== Sus scrofa FLNB – Filamin B ==

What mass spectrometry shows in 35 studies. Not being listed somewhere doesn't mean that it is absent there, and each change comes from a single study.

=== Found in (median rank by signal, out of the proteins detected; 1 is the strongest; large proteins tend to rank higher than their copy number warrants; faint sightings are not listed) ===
  endometrium | #11 of 5100 (1 study)
  anterior pituitary cells | #14 of 6400 (1 study)
  granulosa cells | #35 of 3100 (1 study)
  stomach pylorus | #45 of 3000 (1 study)
  pancreatic ductal organoids | #94 of 8300 (1 study)
  kidney | #76 of 3300 (1 study)
  lung lower lobe | #94 of 3200 (1 study)
  lung upper lobe | #92 of 2900 (1 study)
  stomach fundus | #110 of 2400 (1 study)
  ileum | #140 of 3300 (1 study)
  distal colon | #160 of 3200 (1 study)
  jejunum | #200 of 3500 (1 study)
  lung | #260 of 4200 (2 studies, 130 to 380)
  duodenum | #250 of 3500 (1 study)
  cecum | #260 of 3500 (1 study)
  airway leukocytes | #220 of 2400 (1 study)
  proximal colon | #300 of 3500 (1 study)
  IPEC-J2 cells (Sus scrofa with Salmonella enterica) | #250 of 2100 (1 study)
  lung | #390 of 4600 (1 study)
  jejunum (Sus scrofa domesticus with Porcine epidemic diarrhea virus) | #210 of 1300 (1 study)
  IPEC-J2 cells | #280 of 2000 (1 study)
  jejunum | #220 of 1300 (1 study)
  heart | #330 of 2400 (1 study)
  caudate nucleus | #480 of 5100 (1 study)
  breast | #330 of 2200 (1 study)
  vocal fold | #290 of 1600 (1 study)
  oocytes | #300 of 1700 (1 study)
  liver | #480 of 3700 (2 studies, 300 to 660)
  cerebral cortex | #570 of 4600 (1 study)
  fermented sausage (Sus scrofa with Lactococcus lactis) | #370 of 1900 (1 study)
  small intestine submucosa | #320 of 1300 (1 study)
  pancreas | #710 of 6500 (2 studies, 620 to 790)
  peripheral blood mononuclear cells | #520 of 2800 (1 study)
  glomerulus | #380 of 1400 (1 study)
  articular cartilage | #280 of 520 (1 study)
  right ventricle | #1000 of 5000 (1 study)
  right atrium | #1100 of 5200 (1 study)
  skeletal muscle | #820 of 3000 (1 study)
  left atrium | #1200 of 5200 (1 study)
  left ventricle | #1100 of 5000 (1 study)
  heart | #660 of 1400 (1 study)
  longissimus dorsi muscle | #1900 of 5100 (1 study)
  heart left ventricle | #2200 of 3500 (1 study)

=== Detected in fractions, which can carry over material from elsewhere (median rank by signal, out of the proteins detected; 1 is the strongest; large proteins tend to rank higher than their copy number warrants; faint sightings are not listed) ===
  gastric parietal cells, stimulation-associated vesicles | #290 of 2400 (1 study)
  breast, decellularized extracellular matrix | #260 of 1300 (1 study)
  gastric parietal cells, tubulovesicles | #380 of 2400 (1 study)
  kidney, cytosol | #370 of 1600 (1 study)
  blood plasma, depleted of abundant proteins | #320 of 1100 (1 study)
  liver, microsomes | #460 of 1600 (1 study)

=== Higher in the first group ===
  backfat of Ningxiang barrow pigs | 360 days vs 60 days of age | 1.3× (n=3)

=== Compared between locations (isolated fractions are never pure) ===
  gastrointestinal mucus of adult pig | jejunum vs proximal colon | 1.4× higher (n=3)